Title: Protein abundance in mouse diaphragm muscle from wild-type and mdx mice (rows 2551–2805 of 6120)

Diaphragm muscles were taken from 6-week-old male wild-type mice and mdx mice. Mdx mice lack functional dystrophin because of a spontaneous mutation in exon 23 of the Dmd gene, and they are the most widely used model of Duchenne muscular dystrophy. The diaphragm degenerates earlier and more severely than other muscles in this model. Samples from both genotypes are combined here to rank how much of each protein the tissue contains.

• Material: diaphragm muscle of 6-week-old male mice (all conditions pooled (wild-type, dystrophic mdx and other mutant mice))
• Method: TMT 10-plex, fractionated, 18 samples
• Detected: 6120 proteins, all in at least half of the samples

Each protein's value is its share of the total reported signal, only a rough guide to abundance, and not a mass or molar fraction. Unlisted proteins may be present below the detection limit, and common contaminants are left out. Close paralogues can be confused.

• Trappc10 (Trafficking protein particle complex subunit 10)	63 ppm
• Gsta4 (Glutathione S-transferase A4)	63 ppm
• Esam (Endothelial cell-selective adhesion molecule)	63 ppm
• Itgam (Integrin alpha-M)	63 ppm
• Lyn (Tyrosine-protein kinase Lyn)	63 ppm
• Ssr4 (Translocon-associated protein subunit delta)	63 ppm
• Cybc1 (Cytochrome b-245 chaperone 1)	63 ppm
• Plcb3 (1-phosphatidylinositol 4,5-bisphosphate phosphodiesterase beta-3)	63 ppm
• Gamt (Guanidinoacetate N-methyltransferase)	63 ppm
• Sfxn1 (Sideroflexin-1)	63 ppm
• Homer3 (Homer protein homolog 3)	63 ppm
• Cuta (Protein CutA)	63 ppm
• Smyd2 (N-lysine methyltransferase SMYD2)	63 ppm
• Ambp (Protein AMBP)	63 ppm
• Mob2 (MOB kinase activator 2)	63 ppm
• Scarb2 (Lysosome membrane protein 2)	63 ppm
• Nhlrc2 (NHL repeat-containing protein 2)	63 ppm
• Tma7 (Translation machinery-associated protein 7)	63 ppm
• Ddx42 (ATP-dependent RNA helicase DDX42)	63 ppm
• Arih2 (E3 ubiquitin-protein ligase ARIH2)	63 ppm
• Mrps2 (Small ribosomal subunit protein uS2m)	63 ppm
• Cdc16 (Cell division cycle protein 16 homolog)	63 ppm
• Timm9 (Mitochondrial import inner membrane translocase subunit Tim9)	63 ppm
• Slc25a46 (Mitochondrial outer membrane protein SLC25A46)	63 ppm
• Aldh1a2 (Retinal dehydrogenase 2)	63 ppm
• Clec10a (C-type lectin domain family 10 member A)	63 ppm
• Herc4 (Probable E3 ubiquitin-protein ligase HERC4)	63 ppm
• Mrpl44 (Large ribosomal subunit protein mL44)	63 ppm
• Copz2 (Coatomer subunit zeta-2)	63 ppm
• Ublcp1 (Ubiquitin-like domain-containing CTD phosphatase 1)	63 ppm
• Ric8a (Chaperone Ric-8A)	63 ppm
• Hyi (Putative hydroxypyruvate isomerase)	63 ppm
• Rpl37a (Large ribosomal subunit protein eL43)	63 ppm
• Ears2 (Nondiscriminating glutamyl-tRNA synthetase EARS2, mitochondrial)	63 ppm
• Hspa14 (Heat shock 70 kDa protein 14)	63 ppm
• Ero1a (ERO1-like protein alpha)	63 ppm
• Ccpg1 (Cell cycle progression protein 1)	62 ppm
• Fn3k (Fructosamine-3-kinase)	62 ppm
• Serhl (Serine hydrolase-like protein)	62 ppm
• Rpl26 (Large ribosomal subunit protein uL24)	62 ppm
• Ddi2 (Protein DDI1 homolog 2)	62 ppm
• Nt5c (5'(3')-deoxyribonucleotidase, cytosolic type)	62 ppm
• Agfg1 (Arf-GAP domain and FG repeat-containing protein 1)	62 ppm
• Cpne1 (Copine-1)	62 ppm
• Maea (E3 ubiquitin-protein transferase MAEA)	62 ppm
• Ap4e1 (AP-4 complex subunit epsilon-1)	62 ppm
• Sepsecs (O-phosphoseryl-tRNA(Sec) selenium transferase)	62 ppm
• Mapk3 (Mitogen-activated protein kinase 3)	62 ppm
• Snx3 (Sorting nexin-3)	62 ppm
• Nat10 (RNA cytidine acetyltransferase)	62 ppm
• Gatb (Glutamyl-tRNA(Gln) amidotransferase subunit B, mitochondrial)	62 ppm
• Nanp (N-acylneuraminate-9-phosphatase)	62 ppm
• Etfrf1 (Electron transfer flavoprotein regulatory factor 1)	62 ppm
• Lin7c (Protein lin-7 homolog C)	62 ppm
• Irf2bpl (Probable E3 ubiquitin-protein ligase IRF2BPL)	62 ppm
• Sdf4 (45 kDa calcium-binding protein)	62 ppm
• Fkbp7 (Peptidyl-prolyl cis-trans isomerase FKBP7)	62 ppm
• Hmgn2 (Non-histone chromosomal protein HMG-17)	61 ppm
• Trmu (Mitochondrial tRNA-specific 2-thiouridylase 1)	61 ppm
• Polr2a (DNA-directed RNA polymerase II subunit RPB1)	61 ppm
• Sap18 (Histone deacetylase complex subunit SAP18)	61 ppm
• Cask (Peripheral plasma membrane protein CASK)	61 ppm
• Ppp1r1a (Protein phosphatase 1 regulatory subunit 1A)	61 ppm
• Stk3 (Serine/threonine-protein kinase 3)	61 ppm
• Gigyf2 (GRB10-interacting GYF protein 2)	61 ppm
• Fam98b (Protein FAM98B)	61 ppm
• Mapk8 (Mitogen-activated protein kinase 8)	61 ppm
• Tollip (Toll-interacting protein)	61 ppm
• Ubr2 (E3 ubiquitin-protein ligase UBR2)	61 ppm
• Rap1a (Ras-related protein Rap-1A)	61 ppm
• Serpina6 (Corticosteroid-binding globulin)	61 ppm
• Ssrp1 (FACT complex subunit SSRP1)	61 ppm
• Pycr3 (Pyrroline-5-carboxylate reductase 3)	61 ppm
• Mark3 (MAP/microtubule affinity-regulating kinase 3)	61 ppm
• Scly (Selenocysteine lyase)	61 ppm
• Yars2 (Tyrosine--tRNA ligase, mitochondrial)	61 ppm
• Sar1a (Small COPII coat GTPase SAR1A)	61 ppm
• Sbf1 (Myotubularin-related protein 5)	61 ppm
• Hdgfl3 (Hepatoma-derived growth factor-related protein 3)	61 ppm
• Cbfb (Core-binding factor subunit beta)	61 ppm
• Dnajc19 (Mitochondrial import inner membrane translocase subunit TIM14)	61 ppm
• Stx8 (Syntaxin-8)	61 ppm
• Deptor (DEP domain-containing mTOR-interacting protein)	61 ppm
• Myl9 (Myosin regulatory light polypeptide 9)	61 ppm
• Stab1 (Stabilin-1)	61 ppm
• Myoc (Myocilin)	61 ppm
• Rbm3 (RNA-binding protein 3)	61 ppm
• Gng5 (Guanine nucleotide-binding protein G(I)/G(S)/G(O) subunit gamma-5)	60 ppm
• Xpo7 (Exportin-7)	60 ppm
• Synj2bp (Synaptojanin-2-binding protein)	60 ppm
• Smpd2 (Sphingomyelin phosphodiesterase 2)	60 ppm
• Camk2a (Calcium/calmodulin-dependent protein kinase type II subunit alpha)	60 ppm
• Evpl (Envoplakin)	60 ppm
• Fap (Prolyl endopeptidase FAP)	60 ppm
• Sh3glb2 (Endophilin-B2)	60 ppm
• Nenf (Neudesin)	60 ppm
• Tbcel (Tubulin-specific chaperone cofactor E-like protein)	60 ppm
• Ccdc88a (Girdin)	60 ppm
• Ttc1 (Tetratricopeptide repeat protein 1)	60 ppm
• Nub1 (NEDD8 ultimate buster 1)	60 ppm
• Hscb (Iron-sulfur cluster co-chaperone protein HscB)	60 ppm
• Rhog (Rho-related GTP-binding protein RhoG)	60 ppm
• Rnf14 (E3 ubiquitin-protein ligase RNF14)	60 ppm
• Copz1 (Coatomer subunit zeta-1)	60 ppm
• Itga5 (Integrin alpha-5)	60 ppm
• Rbbp9 (Serine hydrolase RBBP9)	60 ppm
• Vps33a (Vacuolar protein sorting-associated protein 33A)	60 ppm
• Mcat (Malonyl-CoA-acyl carrier protein transacylase, mitochondrial)	60 ppm
• Msrb2 (Methionine-R-sulfoxide reductase B2, mitochondrial)	60 ppm
• Rab35 (Ras-related protein Rab-35)	60 ppm
• Srsf5 (Serine/arginine-rich splicing factor 5)	60 ppm
• Abhd12 (Lysophosphatidylserine lipase ABHD12)	60 ppm
• Mtnd4 (NADH-ubiquinone oxidoreductase chain 4)	60 ppm
• Ankfy1 (Rabankyrin-5)	60 ppm
• Elp4 (Elongator complex protein 4)	60 ppm
• Slirp (SRA stem-loop-interacting RNA-binding protein, mitochondrial)	60 ppm
• Cope (Coatomer subunit epsilon)	59 ppm
• Cemip2 (Cell surface hyaluronidase)	59 ppm
• Banf1 (Barrier-to-autointegration factor)	59 ppm
• Aifm2 (Ferroptosis suppressor protein 1)	59 ppm
• Nudcd1 (NudC domain-containing protein 1)	59 ppm
• Rbp7 (Retinoid-binding protein 7)	59 ppm
• Frg1 (Protein FRG1)	59 ppm
• Pam16 (Mitochondrial import inner membrane translocase subunit TIM16)	59 ppm
• Nudt2 (Bis(5'-nucleosyl)-tetraphosphatase [asymmetrical])	59 ppm
• Mrpl48 (Large ribosomal subunit protein mL48)	59 ppm
• Rabggtb (Geranylgeranyl transferase type-2 subunit beta)	59 ppm
• Nxn (Nucleoredoxin)	59 ppm
• Armc10 (Armadillo repeat-containing protein 10)	59 ppm
• Bcas2 (Pre-mRNA-splicing factor SPF27)	59 ppm
• Zzef1 (Zinc finger ZZ-type and EF-hand domain-containing protein 1)	59 ppm
• Rilpl1 (RILP-like protein 1)	59 ppm
• Ndufb1 (NADH dehydrogenase [ubiquinone] 1 beta subcomplex subunit 1)	59 ppm
• Snx4 (Sorting nexin-4)	59 ppm
• Cyp2s1 (Cytochrome P450 2S1)	59 ppm
• Enpp4 (Bis(5'-adenosyl)-triphosphatase enpp4)	59 ppm
• Slc25a22 (Mitochondrial glutamate carrier 1)	59 ppm
• Clip2 (CAP-Gly domain-containing linker protein 2)	59 ppm
• Mtap (S-methyl-5'-thioadenosine phosphorylase)	59 ppm
• Efl1 (Elongation factor-like GTPase 1)	59 ppm
• Dmac2l (ATP synthase subunit s, mitochondrial)	59 ppm
• Ddx39a (ATP-dependent RNA helicase DDX39A)	59 ppm
• Ubqln4 (Ubiquilin-4)	59 ppm
• Snrpb/Snrpn (Small nuclear ribonucleoprotein-associated protein B)	59 ppm
• Trappc11 (Trafficking protein particle complex subunit 11)	59 ppm
• Rbbp4 (Histone-binding protein RBBP4)	59 ppm
• Rps6ka4 (Ribosomal protein S6 kinase alpha-4)	59 ppm
• Eng (Endoglin)	59 ppm
• Wbp11 (WW domain-binding protein 11)	59 ppm
• Pfdn6 (Prefoldin subunit 6)	59 ppm
• Irf3 (Interferon regulatory factor 3)	58 ppm
• D17h6s53e (Uncharacterized protein C6orf47 homolog)	58 ppm
• Smu1 (WD40 repeat-containing protein SMU1)	58 ppm
• Ctss (Cathepsin S)	58 ppm
• Scrn1 (Secernin-1)	58 ppm
• Paf1 (RNA polymerase II-associated factor 1 homolog)	58 ppm
• Nedd8 (Ubiquitin-like protein NEDD8)	58 ppm
• Creld2 (Protein disulfide isomerase Creld2)	58 ppm
• Ubfd1 (Ubiquitin domain-containing protein UBFD1)	58 ppm
• Cert1 (Ceramide transfer protein)	58 ppm
• H1-1 (Histone H1.1)	58 ppm
• Ube2i (SUMO-conjugating enzyme UBC9)	58 ppm
• Selenof (Selenoprotein F)	58 ppm
• Araf (Serine/threonine-protein kinase A-Raf)	58 ppm
• Stx18 (Syntaxin-18)	58 ppm
• Tsnax (Translin-associated protein X)	58 ppm
• Mix23 (Protein MIX23)	58 ppm
• Myoz3 (Myozenin-3)	58 ppm
• Sec61a1 (Protein transport protein Sec61 subunit alpha isoform 1)	58 ppm
• Actr10 (Actin-related protein 10)	58 ppm
• Stx12 (Syntaxin-12)	58 ppm
• Poglut1 (Protein O-glucosyltransferase 1)	58 ppm
• Chmp2a (Charged multivesicular body protein 2a)	58 ppm
• Ipo11 (Importin-11)	58 ppm
• Itgb4 (Integrin beta-4)	58 ppm
• Egln1 (Egl nine homolog 1)	58 ppm
• Chchd7 (Coiled-coil-helix-coiled-coil-helix domain-containing protein 7)	58 ppm
• Usp39 (Ubiquitin carboxyl-terminal hydrolase 39)	58 ppm
• Wapl (Wings apart-like protein homolog)	58 ppm
• Urod (Uroporphyrinogen decarboxylase)	58 ppm
• Rpl36a (Large ribosomal subunit protein eL42)	58 ppm
• Maip1 (m-AAA protease-interacting protein 1, mitochondrial)	57 ppm
• Cdc23 (Cell division cycle protein 23 homolog)	57 ppm
• Uckl1 (Uridine-cytidine kinase-like 1)	57 ppm
• Cdc37l1 (Hsp90 co-chaperone Cdc37-like 1)	57 ppm
• Snx7 (Sorting nexin-7)	57 ppm
• Ttc19 (Tetratricopeptide repeat protein 19, mitochondrial)	57 ppm
• Gtpbp1 (GTP-binding protein 1)	57 ppm
• Ampd2 (AMP deaminase 2)	57 ppm
• Maoa (Amine oxidase [flavin-containing] A)	57 ppm
• Ahctf1 (Protein ELYS)	57 ppm
• S100a9 (Protein S100-A9)	57 ppm
• Msr1 (Macrophage scavenger receptor types I and II)	57 ppm
• Tcea3 (Transcription elongation factor A protein 3)	57 ppm
• Oma1 (Metalloendopeptidase OMA1, mitochondrial)	57 ppm
• Znfx1 (NFX1-type zinc finger-containing protein 1)	57 ppm
• Aspscr1 (Tether containing UBX domain for GLUT4)	57 ppm
• Vps4a (Vacuolar protein sorting-associated protein 4A)	57 ppm
• Rpl29 (Large ribosomal subunit protein eL29)	57 ppm
• Snf8 (Vacuolar-sorting protein SNF8)	57 ppm
• Plod3 (Multifunctional procollagen lysine hydroxylase and glycosyltransferase LH3)	57 ppm
• Cav2 (Caveolin-2)	57 ppm
• Map4k4 (Mitogen-activated protein kinase kinase kinase kinase 4)	57 ppm
• Wars2 (Tryptophan--tRNA ligase, mitochondrial)	57 ppm
• Fto (Alpha-ketoglutarate-dependent dioxygenase FTO)	57 ppm
• Rab23 (Ras-related protein Rab-23)	57 ppm
• Nif3l1 (NIF3-like protein 1)	57 ppm
• Vps35l (VPS35 endosomal protein-sorting factor-like)	57 ppm
• Cox7a2l (Cytochrome c oxidase subunit 7A2-like, mitochondrial)	57 ppm
• Purb (Transcriptional regulator protein Pur-beta)	57 ppm
• Sp100/Csprs (Nuclear autoantigen Sp-100)	56 ppm
• Mterf2 (Transcription termination factor 2, mitochondrial)	56 ppm
• Rb1cc1 (RB1-inducible coiled-coil protein 1)	56 ppm
• Rmdn3 (Regulator of microtubule dynamics protein 3)	56 ppm
• Cmc2 (COX assembly mitochondrial protein 2 homolog)	56 ppm
• Rbm24/Rbm38 (RNA-binding protein 24)	56 ppm
• Stau1 (Double-stranded RNA-binding protein Staufen homolog 1)	56 ppm
• Eif2b5 (Translation initiation factor eIF2B subunit epsilon)	56 ppm
• Tmed1 (Transmembrane emp24 domain-containing protein 1)	56 ppm
• Htra2 (Serine protease HTRA2, mitochondrial)	56 ppm
• Anapc5 (Anaphase-promoting complex subunit 5)	56 ppm
• Cox19 (Cytochrome c oxidase assembly protein COX19)	56 ppm
• Cuedc2 (CUE domain-containing protein 2)	56 ppm
• Ndufaf7 (Protein arginine methyltransferase NDUFAF7, mitochondrial)	56 ppm
• Vps18 (Vacuolar protein sorting-associated protein 18 homolog)	56 ppm
• Dtd1 (D-aminoacyl-tRNA deacylase 1)	56 ppm
• Clec3b (Tetranectin)	56 ppm
• Ppip5k1 (Inositol hexakisphosphate and diphosphoinositol-pentakisphosphate kinase 1)	56 ppm
• Cdh15 (Cadherin-15)	56 ppm
• Fastkd2 (FAST kinase domain-containing protein 2, mitochondrial)	56 ppm
• Plcg1 (1-phosphatidylinositol 4,5-bisphosphate phosphodiesterase gamma-1)	56 ppm
• Mmp2 (72 kDa type IV collagenase)	56 ppm
• Ergic3 (Endoplasmic reticulum-Golgi intermediate compartment protein 3)	56 ppm
• Gnl3 (Guanine nucleotide-binding protein-like 3)	56 ppm
• Hsd17b11 (Estradiol 17-beta-dehydrogenase 11)	56 ppm
• Dpep1 (Dipeptidase 1)	56 ppm
• Dnajb1 (DnaJ homolog subfamily B member 1)	56 ppm
• Usp13 (Ubiquitin carboxyl-terminal hydrolase 13)	56 ppm
• Ano10 (Anoctamin-10)	56 ppm
• Dffa (DNA fragmentation factor subunit alpha)	56 ppm
• Ngp (Neutrophilic granule protein)	56 ppm
• Vac14 (Protein VAC14 homolog)	55 ppm
• Erbin (Erbin)	55 ppm
• Oxsm (3-oxoacyl-[acyl-carrier-protein] synthase, mitochondrial)	55 ppm
• Abi1 (Abl interactor 1)	55 ppm
• Gcc1 (GRIP and coiled-coil domain-containing protein 1)	55 ppm
• Epb41l3 (Band 4.1-like protein 3)	55 ppm
• Sass6 (Spindle assembly abnormal protein 6 homolog)	55 ppm
• Bola2 (BolA-like protein 2)	55 ppm
• Txnl4a (Thioredoxin-like protein 4A)	55 ppm
• Ptgs1 (Prostaglandin G/H synthase 1)	55 ppm
• Enpp3 (Ectonucleotide pyrophosphatase/phosphodiesterase family member 3)	55 ppm
• Cd200 (OX-2 membrane glycoprotein)	55 ppm
• Icam1 (Intercellular adhesion molecule 1)	55 ppm
• Mpc1 (Mitochondrial pyruvate carrier 1)	55 ppm